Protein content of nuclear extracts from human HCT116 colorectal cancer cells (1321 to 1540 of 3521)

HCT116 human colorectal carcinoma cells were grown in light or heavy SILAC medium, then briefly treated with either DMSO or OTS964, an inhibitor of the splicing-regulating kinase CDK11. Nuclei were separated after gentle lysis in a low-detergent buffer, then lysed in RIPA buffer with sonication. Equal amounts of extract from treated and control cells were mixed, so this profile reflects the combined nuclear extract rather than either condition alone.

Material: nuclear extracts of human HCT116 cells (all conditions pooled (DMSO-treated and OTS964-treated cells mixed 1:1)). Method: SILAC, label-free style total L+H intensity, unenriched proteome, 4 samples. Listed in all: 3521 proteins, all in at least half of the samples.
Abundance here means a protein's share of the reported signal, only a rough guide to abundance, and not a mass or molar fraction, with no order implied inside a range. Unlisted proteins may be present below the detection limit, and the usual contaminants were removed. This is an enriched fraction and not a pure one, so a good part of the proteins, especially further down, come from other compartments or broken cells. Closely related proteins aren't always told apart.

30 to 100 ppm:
gene	description	usual_location
ACSL4	Long-chain-fatty-acid--CoA ligase 4	mitochondrion and peroxisome
ACTR1A	Alpha-centractin	cytoplasm and cytoskeleton
ADIRF	Adipogenesis regulatory factor	nucleus
ADSL	Adenylosuccinate lyase	
ALCAM	CD166 antigen	cell membrane and cell projection
ALDOC	Fructose-bisphosphate aldolase C	
AP3D1	AP-3 complex subunit delta-1	cytoplasm and Golgi
ARF6	ADP-ribosylation factor 6	cytoplasm and cytosol
ATL3	Atlastin-3	endoplasmic reticulum
ATP2B1	Plasma membrane calcium-transporting ATPase 1	cell membrane and basolateral cell membrane
ATP6V1B2	V-type proton ATPase subunit B, brain isoform	apical cell membrane and melanosome
ATXN2L	Ataxin-2-like protein	membrane and cytoplasm
BAG6	Large proline-rich protein BAG6	cytoplasm and cytosol
BAIAP2	BAR/IMD domain-containing adapter protein 2	cytoplasm and membrane
BRD2	Bromodomain-containing protein 2	nucleus and chromosome
BTF3L4	Transcription factor BTF3 homolog 4	
BUD31	Protein BUD31 homolog	nucleus
BZW2	eIF5-mimic protein 1	cytoplasm
C11orf98	Uncharacterized protein C11orf98	
CARM1	Histone-arginine methyltransferase CARM1	nucleus and cytoplasm
CARS1	Cysteine--tRNA ligase, cytoplasmic	cytoplasm
CASZ1	Zinc finger protein castor homolog 1	nucleus
CD81	CD81 antigen	cell membrane and basolateral cell membrane
CDK12	Cyclin-dependent kinase 12	nucleus
CDK9	Cyclin-dependent kinase 9	nucleus and cytoplasm
CDV3	Protein CDV3 homolog	cytoplasm
CERS2	Ceramide synthase 2	endoplasmic reticulum
CISD1	CDGSH iron-sulfur domain-containing protein 1	mitochondrion
CLUH	Clustered mitochondria protein homolog	cytoplasm and cytoplasmic granule
CNDP2	Cytosolic non-specific dipeptidase	cytoplasm
COPE	Coatomer subunit epsilon	cytoplasm and Golgi
COPS5	COP9 signalosome complex subunit 5	cytoplasm and cytosol
COPZ1	Coatomer subunit zeta-1	cytoplasm and Golgi
CPSF3	Cleavage and polyadenylation specificity factor subunit 3	nucleus
CPT2	Carnitine O-palmitoyltransferase 2, mitochondrial	mitochondrion
CRABP2	Cellular retinoic acid-binding protein 2	cytoplasm and endoplasmic reticulum
CSNK2A2	Casein kinase II subunit alpha'	nucleus and cytoplasm
DDT/DDTL	D-dopachrome decarboxylase	cytoplasm
DDX19A	ATP-dependent RNA helicase DDX19A	cytoplasm and nucleus
DDX49	Probable ATP-dependent RNA helicase DDX49	nucleus and nucleolus
DPYSL2	Dihydropyrimidinase-related protein 2	cytoplasm and cytosol
EHD4	EH domain-containing protein 4	early endosome membrane and recycling endosome membrane
EIF5	Eukaryotic translation initiation factor 5	cytoplasm
ERC1	ELKS/Rab6-interacting/CAST family member 1	cytoplasm and cytoskeleton
ESF1	ESF1 homolog	nucleus and nucleolus
ETHE1	Persulfide dioxygenase ETHE1, mitochondrial	cytoplasm and nucleus
EXOSC1	Exosome complex component CSL4	nucleus and nucleolus
EXOSC4	Exosome complex component RRP41	cytoplasm and nucleus
EXOSC5	Exosome complex component RRP46	nucleus and nucleolus
EXOSC6	Exosome complex component MTR3	cytoplasm and nucleus
EXOSC9	Exosome complex component RRP45	cytoplasm and nucleus
F11R	Junctional adhesion molecule A	cell junction and tight junction
FAM120A	Constitutive coactivator of PPAR-gamma-like protein 1	cytoplasm and cell membrane
FAM162A	Protein FAM162A	mitochondrion
FASTKD2	FAST kinase domain-containing protein 2, mitochondrial	mitochondrion
FECH	Ferrochelatase, mitochondrial	mitochondrion
FIP1L1	Pre-mRNA 3'-end-processing factor FIP1	nucleus
FKBP3	Peptidyl-prolyl cis-trans isomerase FKBP3	nucleus
FKBP5	Peptidyl-prolyl cis-trans isomerase FKBP5	cytoplasm and nucleus
GATAD2B	Transcriptional repressor p66-beta	nucleus and chromosome
GDI1	Rab GDP dissociation inhibitor alpha	cytoplasm and Golgi
GFM1	Elongation factor G, mitochondrial	mitochondrion
GFPT1	Glutamine--fructose-6-phosphate aminotransferase [isomerizing] 1	
GNA11	Guanine nucleotide-binding protein subunit alpha-11	cell membrane and cytoplasm
GNAI1	Guanine nucleotide-binding protein G(i) subunit alpha-1	nucleus and cytoplasm
GNAI3	Guanine nucleotide-binding protein G(i) subunit alpha-3	cytoplasm and cell membrane
GNL2	Nucleolar GTP-binding protein 2	nucleus and nucleolus
GSN	Gelsolin	cytoplasm and cytoskeleton
GSTK1	Glutathione S-transferase kappa 1	peroxisome
GTF3C1	General transcription factor 3C polypeptide 1	nucleus
GTF3C4	General transcription factor 3C polypeptide 4	nucleus
HCCS	Holocytochrome c-type synthase	mitochondrion and membrane
HEXIM1	Protein HEXIM1	nucleus and cytoplasm
HLTF	Helicase-like transcription factor	cytoplasm and nucleus
HMGA2	High mobility group protein HMGI-C	nucleus
HNRNPLL	Heterogeneous nuclear ribonucleoprotein L-like	
HPCAL1	Hippocalcin-like protein 1	membrane
HSD17B11	Estradiol 17-beta-dehydrogenase 11	endoplasmic reticulum and lipid droplet
IDE	Insulin-degrading enzyme	cytoplasm and cytosol
IMP3	U3 small nucleolar ribonucleoprotein protein IMP3	nucleus and nucleolus
IMP4	U3 small nucleolar ribonucleoprotein protein IMP4	nucleus and nucleolus
INTS10	Integrator complex subunit 10	nucleus
INTS3	Integrator complex subunit 3	nucleus and cytoplasm
ISYNA1	Inositol-3-phosphate synthase 1	cytoplasm
ITGA6	Integrin alpha-6	cell membrane
LAMP1	Lysosome-associated membrane glycoprotein 1	lysosome and endosome membrane
LAMTOR1	Ragulator complex protein LAMTOR1	lysosome and late endosome membrane
LLPH	Protein LLP homolog	nucleus and nucleolus
LRWD1	Leucine-rich repeat and WD repeat-containing protein 1	nucleus and chromosome
M6PR	Cation-dependent mannose-6-phosphate receptor	lysosome
MARCKSL1	MARCKS-related protein	cytoplasm and cytoskeleton
MAVS	Mitochondrial antiviral-signaling protein	mitochondrion and peroxisome
MBNL1	Muscleblind-like protein 1	nucleus and cytoplasm
MBOAT7	Membrane-bound acylglycerophosphatidylinositol O-acyltransferase MBOAT7	endoplasmic reticulum
MCFD2	Multiple coagulation factor deficiency protein 2	endoplasmic reticulum and Golgi
MCMBP	Mini-chromosome maintenance complex-binding protein	nucleus
MCTS1/MCTS2	Malignant T-cell-amplified sequence 1	cytoplasm
MED23	Mediator of RNA polymerase II transcription subunit 23	nucleus
MGST1	Microsomal glutathione S-transferase 1	endoplasmic reticulum and mitochondrion
MICAL3	[F-actin]-monooxygenase MICAL3	cytoplasm and cell cortex
MPP7	MAGUK p55 subfamily member 7	membrane and lateral cell membrane
MRPL10	Large ribosomal subunit protein uL10m	mitochondrion
MRPL11	Large ribosomal subunit protein uL11m	mitochondrion
MRPL13	Large ribosomal subunit protein uL13m	mitochondrion
MRPL45	Large ribosomal subunit protein mL45	mitochondrion
MRPL47	Large ribosomal subunit protein uL29m	mitochondrion
MRPL50	Large ribosomal subunit protein mL50	mitochondrion
MRPS16	Small ribosomal subunit protein bS16m	mitochondrion
MRPS18B	Small ribosomal subunit protein mS40	mitochondrion
MRPS25	Small ribosomal subunit protein mS25	mitochondrion
MRPS30	Large ribosomal subunit protein mL65	mitochondrion
MRPS35	Small ribosomal subunit protein mS35	mitochondrion
MRRF	Ribosome-recycling factor, mitochondrial	mitochondrion
MTPAP	Poly(A) RNA polymerase, mitochondrial	cytoplasm and mitochondrion
MTPN	Myotrophin	cytoplasm and nucleus
MTX2	Metaxin-2	mitochondrion
NAA50	N-alpha-acetyltransferase 50	cytoplasm and nucleus
NCOA5	Nuclear receptor coactivator 5	nucleus
NDUFB4	NADH dehydrogenase [ubiquinone] 1 beta subcomplex subunit 4	mitochondrion
NDUFS5	NADH dehydrogenase [ubiquinone] iron-sulfur protein 5	mitochondrion
NDUFS7	NADH dehydrogenase [ubiquinone] iron-sulfur protein 7, mitochondrial	mitochondrion
NELFA	Negative elongation factor A	nucleus
NKRF	NF-kappa-B-repressing factor	nucleus and nucleolus
NOL7	U3 small nucleolar RNA-associated protein NOL7	nucleus and nucleolus
NPC2	NPC intracellular cholesterol transporter 2	secreted and endoplasmic reticulum
NPLOC4	Nuclear protein localization protein 4 homolog	cytoplasm and cytosol
NSA2	Ribosome biogenesis protein NSA2 homolog	nucleus and nucleolus
NSDHL	Sterol-4-alpha-carboxylate 3-dehydrogenase, decarboxylating	endoplasmic reticulum and lipid droplet
NSFL1C	NSFL1 cofactor p47	nucleus and Golgi
NSUN2	RNA cytosine C(5)-methyltransferase NSUN2	nucleus and nucleolus
NUCB1	Nucleobindin-1	Golgi and cytoplasm
NUDCD1	NudC domain-containing protein 1	cytoplasm and nucleus
NUP107	Nuclear pore complex protein Nup107	nucleus and nuclear pore complex
NUP153	Nuclear pore complex protein Nup153	nucleus and nuclear pore complex
NUP35	Nucleoporin NUP35	nucleus and nuclear pore complex
OTUB1	Ubiquitin thioesterase OTUB1	cytoplasm
PAF1	RNA polymerase II-associated factor 1 homolog	nucleus
PAFAH1B3	Platelet-activating factor acetylhydrolase IB subunit alpha1	cytoplasm
PAK2	Serine/threonine-protein kinase PAK 2	cytoplasm and nucleus
PAPSS1	Bifunctional 3'-phosphoadenosine 5'-phosphosulfate synthase 1	
PARN	Poly(A)-specific ribonuclease PARN	nucleus and cytoplasm
PDAP1	28 kDa heat- and acid-stable phosphoprotein	
PDCD5	Programmed cell death protein 5	
PDLIM5	PDZ and LIM domain protein 5	postsynaptic density and presynapse
PDLIM7	PDZ and LIM domain protein 7	cytoplasm and cytoskeleton
PELP1	Proline-, glutamic acid- and leucine-rich protein 1	nucleus and nucleolus
PFDN2	Prefoldin subunit 2	nucleus and cytoplasm
PGRMC2	Membrane-associated progesterone receptor component 2	membrane and nucleus
PHF6	PHD finger protein 6	nucleus and nucleolus
PITPNB	Phosphatidylinositol transfer protein beta isoform	Golgi and endoplasmic reticulum
PITRM1	Presequence protease, mitochondrial	mitochondrion
PNO1	RNA-binding protein PNO1	nucleus and nucleolus
POLDIP2	Polymerase delta-interacting protein 2	mitochondrion and nucleus
POLR1C	DNA-directed RNA polymerases I and III subunit RPAC1	nucleus and nucleolus
POLR2E	DNA-directed RNA polymerases I, II, and III subunit RPABC1	nucleus and nucleolus
POLR2H	DNA-directed RNA polymerases I, II, and III subunit RPABC3	nucleus and nucleolus
PPAT	Amidophosphoribosyltransferase	
PPIH	Peptidyl-prolyl cis-trans isomerase H	nucleus and cytoplasm
PPIL1	Peptidyl-prolyl cis-trans isomerase-like 1	nucleus
PPP1R10	Serine/threonine-protein phosphatase 1 regulatory subunit 10	nucleus and chromosome
PPP2R2A	Serine/threonine-protein phosphatase 2A 55 kDa regulatory subunit B alpha isoform	
PPP3CA	Protein phosphatase 3 catalytic subunit alpha	cytoplasm and cell membrane
PRKAR1A	cAMP-dependent protein kinase type I-alpha regulatory subunit	cell membrane
PSMD5	26S proteasome non-ATPase regulatory subunit 5	
PTMS	Parathymosin	
PTPN11	Tyrosine-protein phosphatase non-receptor type 11	cytoplasm and nucleus
RAB21	Ras-related protein Rab-21	endoplasmic reticulum and Golgi
RAB8A	Ras-related protein Rab-8A	cell membrane and Golgi
RAD21	Double-strand-break repair protein rad21 homolog	nucleus and chromosome
RALA	Ras-related protein Ral-A	cell membrane and cleavage furrow
RBM42	RNA-binding protein 42	nucleus and cytoplasm
RCN2	Reticulocalbin-2	endoplasmic reticulum
RECQL	ATP-dependent DNA helicase Q1	nucleus
RFC1	Replication factor C subunit 1	nucleus
RNF40	E3 ubiquitin-protein ligase BRE1B	nucleus
RPP30	Ribonuclease P protein subunit p30	nucleus and nucleolus
SAE1	SUMO-activating enzyme subunit 1	nucleus
SARS2	Serine--tRNA ligase, mitochondrial	mitochondrion
SCFD1	Sec1 family domain-containing protein 1	cytoplasm and endoplasmic reticulum
SCG2	Secretogranin-2	secreted
SEC23B	Protein transport protein Sec23B	cytoplasmic vesicle and copii-coated vesicle membrane
SEPHS1	Selenide, water dikinase 1	cell membrane and nucleus
SETD1A	Histone-lysine N-methyltransferase SETD1A	nucleus and chromosome
SH3BGRL3	SH3 domain-binding glutamic acid-rich-like protein 3	cytoplasm and cytosol
SKIC8	Superkiller complex protein 8	nucleus and cytoplasm
SLC16A1	Monocarboxylate transporter 1	cell membrane and basolateral cell membrane
SLC29A1	Equilibrative nucleoside transporter 1	basolateral cell membrane and apical cell membrane
SLC38A2	Sodium-coupled neutral amino acid symporter 2	cell membrane
SLTM	SAFB-like transcription modulator	nucleus
SMARCC2	SWI/SNF complex subunit SMARCC2	nucleus
SMNDC1	Survival of motor neuron-related-splicing factor 30	nucleus and cajal body
SOD2	Superoxide dismutase [Mn], mitochondrial	mitochondrion
SPCS2	Signal peptidase complex subunit 2	endoplasmic reticulum
SPCS3	Signal peptidase complex subunit 3	endoplasmic reticulum
SRI	Sorcin	cytoplasm and sarcoplasmic reticulum membrane
STAG2	Cohesin subunit SA-2	nucleus and chromosome
SUN1	SUN domain-containing protein 1	nucleus
TCF25	Ribosome quality control complex subunit TCF25	nucleus and cytoplasm
TERF2	Telomeric repeat-binding factor 2	nucleus and chromosome
TES	Testin	cytoplasm and cell junction
TFAM	Transcription factor A, mitochondrial	mitochondrion
TMEM214	Transmembrane protein 214	endoplasmic reticulum
TMEM33	Transmembrane protein 33	endoplasmic reticulum and melanosome
TOP2A	DNA topoisomerase 2-alpha	cytoplasm and nucleus
TP53BP1	TP53-binding protein 1	nucleus and chromosome
TRMT1L	tRNA (guanine(27)-N(2))-dimethyltransferase	nucleus and nucleolus
TUBA1C	Tubulin alpha-1C chain	cytoplasm and cytoskeleton
TXNDC12	Thioredoxin domain-containing protein 12	endoplasmic reticulum
TXNDC17	Thioredoxin domain-containing protein 17	cytoplasm
UQCRQ	Cytochrome b-c1 complex subunit 8	mitochondrion
USP10	Ubiquitin carboxyl-terminal hydrolase 10	cytoplasm and nucleus
UTP11	Probable U3 small nucleolar RNA-associated protein 11	nucleus and nucleolus
UTP20	Small subunit processome component 20 homolog	nucleus and nucleolus
UTP25	U3 small nucleolar RNA-associated protein 25 homolog	nucleus and nucleolus
UTP6	U3 small nucleolar RNA-associated protein 6 homolog	nucleus and nucleolus
VPS26A	Vacuolar protein sorting-associated protein 26A	cytoplasm and endosome membrane
WBP11	WW domain-binding protein 11	nucleus and cytoplasm
WDR77	Methylosome protein WDR77	nucleus and cytoplasm
XPOT	Exportin-T	nucleus and cytoplasm
ZYX	Zyxin	cytoplasm and cytoskeleton